Rattus norvegicus Ampd3 AMP deaminase 3 [O09178]

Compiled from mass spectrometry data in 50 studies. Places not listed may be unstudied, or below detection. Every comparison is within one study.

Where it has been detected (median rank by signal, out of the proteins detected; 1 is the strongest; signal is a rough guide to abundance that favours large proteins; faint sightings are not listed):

• prostate | no. 550 of 3900 (1 study)
• skeletal muscle | no. 500 of 2600 (2 studies, 460 to 530)
• cultured neuronal cells | no. 970 of 6300 (1 study)
• PC12 cells | no. 1000 of 3600 (3 studies, 240 to 1600)
• lateral septum | no. 1100 of 3800 (1 study)
• right ventricle | no. 1600 of 5300 (1 study)
• left ventricle | no. 1600 of 5400 (1 study)
• frontal cortex | no. 1900 of 5800 (2 studies, 1200 to 2600)
• lung | no. 2200 of 7600 (2 studies, 2200 to 2300)
• hippocampus | no. 1700 of 4600 (8 studies, middle half 1400 to 2500)
• right atrium | no. 2000 of 5700 (1 study)
• left atrium | no. 2000 of 5600 (1 study)
• testis | no. 2000 of 5600 (1 study)
• trigeminal ganglion | no. 1900 of 4800 (1 study)
• cerebellar white matter | no. 2000 of 4900 (1 study)
• medial amygdala | no. 1900 of 4500 (1 study)
• spinal cord | no. 2200 of 5500 (4 studies, 1500 to 2900)
• heart ventricle | no. 1400 of 2100 (1 study)
• cardiomyocytes | no. 2200 of 5500 (1 study)
• heart left ventricle | no. 1800 of 3600 (2 studies, 1600 to 2100)
• medial prefrontal cortex | no. 2100 of 4500 (1 study)
• nucleus accumbens | no. 2400 of 5900 (2 studies, 1900 to 3000)
• heart | no. 2300 of 4600 (5 studies, 2100 to 2900)
• cerebral cortex | no. 2100 of 3900 (1 study)
• neocortex | no. 2100 of 3300 (1 study)
• oligodendrocyte precursor cells | no. 2100 of 3400 (1 study)
• brain | no. 2000 of 3200 (4 studies, 1400 to 2800)
• NR8383 cells | no. 2900 of 6000 (1 study)
• cerebellum molecular layer | no. 2700 of 5100 (1 study)
• primitive heart tube | no. 3300 of 7100 (1 study)
• cortical neurons | no. 2800 of 4700 (1 study)
• heart primordium | no. 3800 of 7200 (1 study)
• kidney | no. 4000 of 7300 (3 studies, 1500 to 4100)
• neurointermediate lobe of pituitary | no. 4100 of 7400 (2 studies, 3700 to 4600)

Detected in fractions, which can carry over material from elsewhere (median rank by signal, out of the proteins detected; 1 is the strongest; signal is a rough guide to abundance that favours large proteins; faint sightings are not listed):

• PC12 cells, culture medium | no. 270 of 1900 (1 study)
• cultured neuronal cells, culture medium | no. 820 of 2900 (1 study)
• frontal cortex, synaptosomes | no. 1500 of 6700 (1 study)

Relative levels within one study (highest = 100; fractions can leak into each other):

• skeletal muscle 100, spleen 2, brain 2, lung 1
• skeletal muscle 100, kidney 25, testis 16, lung 13

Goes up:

• hypoxia-ischemia with placebo vs sham surgery — right brain hemisphere of postnatal day 7 Wistar rat pups — 1.7-fold (n=12)
• NHE6 knockout vs wild type — hippocampus of young (1.5-month-old) male rats — 1.4-fold (n=7)
• NHE6 knockout vs wild type — hippocampus of 8.5-month-old male rats — 1.4-fold (n=7)
• iE-DAP (24 h) vs untreated — rat alveolar macrophage NR8383 cells — 3.6-fold (n=4)
• 6 days of differentiation vs undifferentiated — primary oligodendrocyte precursor cells from neonatal rat cortex, differentiated in culture — 3-fold (n=2)

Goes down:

• Tbx18 transduction vs GFP transduction — neonatal rat ventricular myocytes in culture — 2.2-fold (n=5)

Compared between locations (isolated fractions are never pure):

• lung vs kidney — Rattus norvegicus — 2.1-fold lower (n=4)
• leg muscle vs kidney — Rattus norvegicus — 4.3-fold higher (n=4)